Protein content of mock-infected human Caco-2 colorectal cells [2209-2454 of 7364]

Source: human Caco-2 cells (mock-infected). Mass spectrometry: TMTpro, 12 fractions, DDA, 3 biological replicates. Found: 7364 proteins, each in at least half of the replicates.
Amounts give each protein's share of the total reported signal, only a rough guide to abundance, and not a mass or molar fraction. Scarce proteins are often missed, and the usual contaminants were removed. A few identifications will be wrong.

2209. ANP32E (Acidic leucine-rich nuclear phosphoprotein 32 family member E)  72 ppm
2210. CMTR1 (Cap-specific mRNA (nucleoside-2'-O-)-methyltransferase 1)  72 ppm
2211. RIGI (Antiviral innate immune response receptor RIG-I)  72 ppm
2212. DPM1 (Dolichol-phosphate mannosyltransferase subunit 1)  72 ppm
2213. CNOT9 (CCR4-NOT transcription complex subunit 9)  72 ppm
2214. COX6B1 (Cytochrome c oxidase subunit 6B1)  72 ppm
2215. UBA5 (Ubiquitin-like modifier-activating enzyme 5)  72 ppm
2216. TFIP11 (Tuftelin-interacting protein 11)  72 ppm
2217. CCDC50 (Coiled-coil domain-containing protein 50)  72 ppm
2218. POP1 (Ribonucleases P/MRP protein subunit POP1)  71 ppm
2219. SUMO4 (Small ubiquitin-related modifier 4)  71 ppm
2220. CPVL (Probable serine carboxypeptidase CPVL)  71 ppm
2221. UBL4A (Ubiquitin-like protein 4A)  71 ppm
2222. S100A14 (Protein S100-A14)  71 ppm
2223. UBE2C (Ubiquitin-conjugating enzyme E2 C)  71 ppm
2224. STX3 (Syntaxin-3)  71 ppm
2225. FDX1 (Adrenodoxin, mitochondrial)  71 ppm
2226. PIGS (GPI-anchor transamidase component PIGS)  71 ppm
2227. CAB39 (Calcium-binding protein 39)  71 ppm
2228. EEF1A1 (Elongation factor 1-alpha 1)  71 ppm
2229. CTSH (Pro-cathepsin H)  71 ppm
2230. PURB (Transcriptional regulator protein Pur-beta)  71 ppm
2231. NDUFA2 (NADH dehydrogenase [ubiquinone] 1 alpha subcomplex subunit 2)  71 ppm
2232. EXOC7 (Exocyst complex component 7)  71 ppm
2233. RRS1 (Ribosome biogenesis regulatory protein homolog)  71 ppm
2234. MYO18A (Unconventional myosin-XVIIIa)  71 ppm
2235. SCCPDH (Saccharopine dehydrogenase-like oxidoreductase)  71 ppm
2236. H1-3 (Histone H1.3)  71 ppm
2237. UBE2V2 (Ubiquitin-conjugating enzyme E2 variant 2)  70 ppm
2238. KNOP1 (Lysine-rich nucleolar protein 1)  70 ppm
2239. TRRAP (Transformation/transcription domain-associated protein)  70 ppm
2240. PRKRA (Interferon-inducible double-stranded RNA-dependent protein kinase activator A)  70 ppm
2241. ICAM1 (Intercellular adhesion molecule 1)  70 ppm
2242. DNAAF5 (Dynein axonemal assembly factor 5)  70 ppm
2243. AGK (Acylglycerol kinase, mitochondrial)  70 ppm
2244. OXCT1 (Succinyl-CoA:3-ketoacid coenzyme A transferase 1, mitochondrial)  70 ppm
2245. UBFD1 (Ubiquitin domain-containing protein UBFD1)  70 ppm
2246. DHFR (Dihydrofolate reductase)  70 ppm
2247. MRPS35 (Small ribosomal subunit protein mS35)  70 ppm
2248. TACSTD2 (Tumor-associated calcium signal transducer 2)  70 ppm
2249. HOOK1 (Protein Hook homolog 1)  69 ppm
2250. ABAT (4-aminobutyrate aminotransferase, mitochondrial)  69 ppm
2251. CXADR (Coxsackievirus and adenovirus receptor)  69 ppm
2252. SLC25A22 (Mitochondrial glutamate carrier 1)  69 ppm
2253. XRCC4 (DNA repair protein XRCC4)  69 ppm
2254. DDX55 (ATP-dependent RNA helicase DDX55)  69 ppm
2255. TXN2 (Thioredoxin, mitochondrial)  69 ppm
2256. KLC4 (Kinesin light chain 4)  69 ppm
2257. MAK16 (Protein MAK16 homolog)  69 ppm
2258. PPP2CA (Serine/threonine-protein phosphatase 2A catalytic subunit alpha isoform)  69 ppm
2259. BCL2L13 (Bcl-2-like protein 13)  69 ppm
2260. SF3B4 (Splicing factor 3B subunit 4)  69 ppm
2261. VPS26B (Vacuolar protein sorting-associated protein 26B)  69 ppm
2262. CDK5 (Cyclin-dependent kinase 5)  69 ppm
2263. ACP1 (Low molecular weight phosphotyrosine protein phosphatase)  69 ppm
2264. SYPL1 (Synaptophysin-like protein 1)  69 ppm
2265. TMF1 (TATA element modulatory factor)  69 ppm
2266. FMR1 (Fragile X messenger ribonucleoprotein 1)  69 ppm
2267. MLH1 (DNA mismatch repair protein Mlh1)  68 ppm
2268. PPFIA1 (Liprin-alpha-1)  68 ppm
2269. PPM1B (Protein phosphatase 1B)  68 ppm
2270. FAHD2A (Oxaloacetate tautomerase FAHD2A, mitochondrial)  68 ppm
2271. ACOX1 (Peroxisomal acyl-coenzyme A oxidase 1)  68 ppm
2272. DDX39A (ATP-dependent RNA helicase DDX39A)  68 ppm
2273. SUGP2 (SURP and G-patch domain-containing protein 2)  68 ppm
2274. MRPS22 (Small ribosomal subunit protein mS22)  68 ppm
2275. AP1S1 (AP-1 complex subunit sigma-1A)  68 ppm
2276. DAB2 (Disabled homolog 2)  68 ppm
2277. TELO2 (Telomere length regulation protein TEL2 homolog)  68 ppm
2278. NIT1 (Deaminated glutathione amidase)  68 ppm
2279. AURKA (Aurora kinase A)  68 ppm
2280. RMDN3 (Regulator of microtubule dynamics protein 3)  68 ppm
2281. USP47 (Ubiquitin carboxyl-terminal hydrolase 47)  68 ppm
2282. WDR70 (WD repeat-containing protein 70)  68 ppm
2283. MRPS16 (Small ribosomal subunit protein bS16m)  68 ppm
2284. PLOD3 (Multifunctional procollagen lysine hydroxylase and glycosyltransferase LH3)  68 ppm
2285. GTF3C2 (General transcription factor 3C polypeptide 2)  68 ppm
2286. SMARCD1 (SWI/SNF-related matrix-associated actin-dependent regulator of chromatin subfamily D member 1)  68 ppm
2287. GMPPB (Mannose-1-phosphate guanylyltransferase catalytic subunit beta)  68 ppm
2288. NUP54 (Nucleoporin p54)  68 ppm
2289. SMNDC1 (Survival of motor neuron-related-splicing factor 30)  67 ppm
2290. RABGGTB (Geranylgeranyl transferase type-2 subunit beta)  67 ppm
2291. MRPS2 (Small ribosomal subunit protein uS2m)  67 ppm
2292. MFN2 (Mitofusin-2)  67 ppm
2293. BCAR1 (Breast cancer anti-estrogen resistance protein 1)  67 ppm
2294. DNAJA3 (DnaJ homolog subfamily A member 3, mitochondrial)  67 ppm
2295. PSME3IP1 (PSME3-interacting protein)  67 ppm
2296. UACA (Uveal autoantigen with coiled-coil domains and ankyrin repeats)  67 ppm
2297. ZNF765 (Zinc finger protein 765)  67 ppm
2298. SMYD2 (N-lysine methyltransferase SMYD2)  67 ppm
2299. NELFB (Negative elongation factor B)  67 ppm
2300. GPRC5A (Retinoic acid-induced protein 3)  67 ppm
2301. PXN (Paxillin)  67 ppm
2302. GTF3C5 (General transcription factor 3C polypeptide 5)  67 ppm
2303. TASOR (Protein TASOR)  67 ppm
2304. ERAP2 (Endoplasmic reticulum aminopeptidase 2)  67 ppm
2305. AGO2 (Protein argonaute-2)  67 ppm
2306. ADAM9 (Disintegrin and metalloproteinase domain-containing protein 9)  67 ppm
2307. TOR1AIP2 (Torsin-1A-interacting protein 2)  66 ppm
2308. UTP6 (U3 small nucleolar RNA-associated protein 6 homolog)  66 ppm
2309. RPA3 (Replication protein A 14 kDa subunit)  66 ppm
2310. AKAP9 (A-kinase anchor protein 9)  66 ppm
2311. PALM3 (Paralemmin-3)  66 ppm
2312. AKAP12 (A-kinase anchor protein 12)  66 ppm
2313. PSME4 (Proteasome activator complex subunit 4)  66 ppm
2314. RAB5IF (GEL complex subunit OPTI)  66 ppm
2315. TIGAR (Fructose-2,6-bisphosphatase TIGAR)  66 ppm
2316. RPS29 (Small ribosomal subunit protein uS14)  66 ppm
2317. STX5 (Syntaxin-5)  66 ppm
2318. PPP1R7 (Protein phosphatase 1 regulatory subunit 7)  66 ppm
2319. MGST1 (Microsomal glutathione S-transferase 1)  66 ppm
2320. CARHSP1 (Calcium-regulated heat-stable protein 1)  66 ppm
2321. PLK1 (Serine/threonine-protein kinase PLK1)  66 ppm
2322. RIOX2 (Ribosomal oxygenase 2)  66 ppm
2323. DAP3 (Small ribosomal subunit protein mS29)  66 ppm
2324. MTPAP (Poly(A) RNA polymerase, mitochondrial)  66 ppm
2325. PAK4 (Serine/threonine-protein kinase PAK 4)  66 ppm
2326. PNKP (Bifunctional polynucleotide phosphatase/kinase)  66 ppm
2327. ARAP1 (Arf-GAP with Rho-GAP domain, ANK repeat and PH domain-containing protein 1)  66 ppm
2328. WIPF2 (WAS/WASL-interacting protein family member 2)  65 ppm
2329. SPRYD4 (SPRY domain-containing protein 4)  65 ppm
2330. EEF1A2 (Elongation factor 1-alpha 2)  65 ppm
2331. XAB2 (Pre-mRNA-splicing factor SYF1)  65 ppm
2332. MYG1 (MYG1 exonuclease)  65 ppm
2333. DDRGK1 (DDRGK domain-containing protein 1)  65 ppm
2334. GCDH (Glutaryl-CoA dehydrogenase, mitochondrial)  65 ppm
2335. SC5D (Lathosterol oxidase)  65 ppm
2336. LARP4 (La-related protein 4)  65 ppm
2337. GTPBP10 (GTP-binding protein 10)  65 ppm
2338. SCAMP4 (Secretory carrier-associated membrane protein 4)  65 ppm
2339. NIFK (MKI67 FHA domain-interacting nucleolar phosphoprotein)  65 ppm
2340. NAE1 (NEDD8-activating enzyme E1 regulatory subunit)  65 ppm
2341. SLC16A1 (Monocarboxylate transporter 1)  65 ppm
2342. MAP4K4 (Mitogen-activated protein kinase kinase kinase kinase 4)  65 ppm
2343. CPT1A (Carnitine O-palmitoyltransferase 1, liver isoform)  65 ppm
2344. NOL9 (Polynucleotide 5'-hydroxyl-kinase NOL9)  65 ppm
2345. TBCD (Tubulin-specific chaperone D)  64 ppm
2346. NES (Nestin)  64 ppm
2347. RPF2 (Ribosome production factor 2 homolog)  64 ppm
2348. CBFB (Core-binding factor subunit beta)  64 ppm
2349. MORF4L1 (Mortality factor 4-like protein 1)  64 ppm
2350. ARSL (Arylsulfatase L)  64 ppm
2351. PRKAA1 (5'-AMP-activated protein kinase catalytic subunit alpha-1)  64 ppm
2352. EIF2B2 (Translation initiation factor eIF2B subunit beta)  64 ppm
2353. GYG1 (Glycogenin-1)  64 ppm
2354. HSPA14 (Heat shock 70 kDa protein 14)  64 ppm
2355. ATXN2 (Ataxin-2)  64 ppm
2356. SDF2L1 (Stromal cell-derived factor 2-like protein 1)  64 ppm
2357. CHID1 (Chitinase domain-containing protein 1)  64 ppm
2358. SERPINB5 (Serpin B5)  64 ppm
2359. PAM16 (Mitochondrial import inner membrane translocase subunit TIM16)  64 ppm
2360. PUS1 (Pseudouridylate synthase 1 homolog)  64 ppm
2361. CDC23 (Cell division cycle protein 23 homolog)  64 ppm
2362. NHP2 (H/ACA ribonucleoprotein complex subunit 2)  64 ppm
2363. ERC1 (ELKS/Rab6-interacting/CAST family member 1)  63 ppm
2364. PM20D2 (Xaa-Arg dipeptidase)  63 ppm
2365. MOB1B (MOB kinase activator 1B)  63 ppm
2366. SLC39A14 (Metal cation symporter ZIP14)  63 ppm
2367. PHIP (PH-interacting protein)  63 ppm
2368. LRRC40 (Leucine-rich repeat-containing protein 40)  63 ppm
2369. ALG2 (Alpha-1,3/1,6-mannosyltransferase ALG2)  63 ppm
2370. FAM120A (Constitutive coactivator of PPAR-gamma-like protein 1)  63 ppm
2371. FOXK1 (Forkhead box protein K1)  63 ppm
2372. LUC7L (Putative RNA-binding protein Luc7-like 1)  63 ppm
2373. NENF (Neudesin)  63 ppm
2374. GAPVD1 (GTPase-activating protein and VPS9 domain-containing protein 1)  63 ppm
2375. PCYT1A (Choline-phosphate cytidylyltransferase A)  63 ppm
2376. VIRMA (Protein virilizer homolog)  63 ppm
2377. CDK6 (Cyclin-dependent kinase 6)  63 ppm
2378. TM9SF1 (Transmembrane 9 superfamily member 1)  63 ppm
2379. DERA (Deoxyribose-phosphate aldolase)  63 ppm
2380. MRPL49 (Large ribosomal subunit protein mL49)  63 ppm
2381. LEO1 (RNA polymerase-associated protein LEO1)  63 ppm
2382. USP22 (Ubiquitin carboxyl-terminal hydrolase 22)  63 ppm
2383. NOL7 (U3 small nucleolar RNA-associated protein NOL7)  63 ppm
2384. ORC3 (Origin recognition complex subunit 3)  63 ppm
2385. MCAT (Malonyl-CoA-acyl carrier protein transacylase, mitochondrial)  62 ppm
2386. LUZP1 (Leucine zipper protein 1)  62 ppm
2387. VWA8 (von Willebrand factor A domain-containing protein 8)  62 ppm
2388. PIN4 (Peptidyl-prolyl cis-trans isomerase NIMA-interacting 4)  62 ppm
2389. NXN (Nucleoredoxin)  62 ppm
2390. FKBP10 (Peptidyl-prolyl cis-trans isomerase FKBP10)  62 ppm
2391. GTPBP1 (GTP-binding protein 1)  62 ppm
2392. EXOC4 (Exocyst complex component 4)  62 ppm
2393. LLGL2 (LLGL scribble cell polarity complex component 2)  62 ppm
2394. SMPD4 (Sphingomyelin phosphodiesterase 4)  62 ppm
2395. NT5DC2 (5'-nucleotidase domain-containing protein 2)  62 ppm
2396. SDF2 (Stromal cell-derived factor 2)  62 ppm
2397. ATL2 (Atlastin-2)  62 ppm
2398. NCBP2 (Nuclear cap-binding protein subunit 2)  62 ppm
2399. KIF20A (Kinesin-like protein KIF20A)  62 ppm
2400. ADI1 (Acireductone dioxygenase)  62 ppm
2401. HMOX1 (Heme oxygenase 1)  61 ppm
2402. NDUFA10 (NADH dehydrogenase [ubiquinone] 1 alpha subcomplex subunit 10, mitochondrial)  61 ppm
2403. CLPTM1L (Lipid scramblase CLPTM1L)  61 ppm
2404. RCN2 (Reticulocalbin-2)  61 ppm
2405. AASDHPPT (L-aminoadipate-semialdehyde dehydrogenase-phosphopantetheinyl transferase)  61 ppm
2406. AAAS (Aladin)  61 ppm
2407. PRTFDC1 (Phosphoribosyltransferase domain-containing protein 1)  61 ppm
2408. TUBGCP2 (Gamma-tubulin complex component 2)  61 ppm
2409. CHD1 (Chromodomain-helicase-DNA-binding protein 1)  61 ppm
2410. ETHE1 (Persulfide dioxygenase ETHE1, mitochondrial)  61 ppm
2411. GPC3 (Glypican-3)  61 ppm
2412. PNO1 (RNA-binding protein PNO1)  61 ppm
2413. SKIC3 (Superkiller complex protein 3)  61 ppm
2414. EMC8 (ER membrane protein complex subunit 8)  61 ppm
2415. ARHGEF2 (Rho guanine nucleotide exchange factor 2)  61 ppm
2416. PTPN23 (Tyrosine-protein phosphatase non-receptor type 23)  61 ppm
2417. MSI2 (RNA-binding protein Musashi homolog 2)  61 ppm
2418. ITPA (Inosine triphosphate pyrophosphatase)  61 ppm
2419. YES1 (Tyrosine-protein kinase Yes)  61 ppm
2420. CHLSN (Protein cholesin)  60 ppm
2421. DDI2 (Protein DDI1 homolog 2)  60 ppm
2422. RASA1 (Ras GTPase-activating protein 1)  60 ppm
2423. FHL2 (Four and a half LIM domains protein 2)  60 ppm
2424. DTX3L (E3 ubiquitin-protein ligase DTX3L)  60 ppm
2425. MTX2 (Metaxin-2)  60 ppm
2426. TXNDC9 (Thioredoxin domain-containing protein 9)  60 ppm
2427. CARMIL1 (F-actin-uncapping protein LRRC16A)  60 ppm
2428. BCL2L1 (Bcl-2-like protein 1)  60 ppm
2429. MRPS18A (Large ribosomal subunit protein mL66)  60 ppm
2430. PPIG (Peptidyl-prolyl cis-trans isomerase G)  60 ppm
2431. TEX10 (Testis-expressed protein 10)  60 ppm
2432. SYNGR2 (Synaptogyrin-2)  60 ppm
2433. UBL5 (Ubiquitin-like protein 5)  60 ppm
2434. BTF3L4 (Transcription factor BTF3 homolog 4)  60 ppm
2435. L2HGDH (L-2-hydroxyglutarate dehydrogenase, mitochondrial)  60 ppm
2436. CBL (E3 ubiquitin-protein ligase CBL)  60 ppm
2437. INTS3 (Integrator complex subunit 3)  60 ppm
2438. WDR18 (WD repeat-containing protein 18)  60 ppm
2439. POLR1E (DNA-directed RNA polymerase I subunit RPA49)  60 ppm
2440. DNAJC5 (DnaJ homolog subfamily C member 5)  59 ppm
2441. STXBP3 (Syntaxin-binding protein 3)  59 ppm
2442. NUMB (Protein numb homolog)  59 ppm
2443. SRSF4 (Serine/arginine-rich splicing factor 4)  59 ppm
2444. TRIP12 (E3 ubiquitin-protein ligase TRIP12)  59 ppm
2445. TXLNG (Gamma-taxilin)  59 ppm
2446. PPP1R2 (Protein phosphatase inhibitor 2)  59 ppm
2447. RTF1 (RNA polymerase-associated protein RTF1 homolog)  59 ppm
2448. DNAJB12 (DnaJ homolog subfamily B member 12)  59 ppm
2449. AUP1 (Lipid droplet-regulating VLDL assembly factor AUP1)  59 ppm
2450. CHAMP1 (Chromosome alignment-maintaining phosphoprotein 1)  59 ppm
2451. S100A16 (Protein S100-A16)  59 ppm
2452. AP3M1 (AP-3 complex subunit mu-1)  59 ppm
2453. RETSAT (All-trans-retinol 13,14-reductase)  59 ppm
2454. PRKCI (Protein kinase C iota type)  59 ppm